== ALDH7A1, Aldehyde dehydrogenase 7 family member A1, Oryctolagus cuniculus ==

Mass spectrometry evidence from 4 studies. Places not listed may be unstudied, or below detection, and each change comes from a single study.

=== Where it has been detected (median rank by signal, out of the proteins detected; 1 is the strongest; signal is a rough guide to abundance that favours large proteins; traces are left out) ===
liver (Oryctolagus cuniculus with Rabbit haemorrhagic disease virus); no. 120 of 1200 (1 study)
heart left ventricle; no. 280 of 4300 (1 study)
liver; no. 130 of 800 (3 studies, 100 to 150)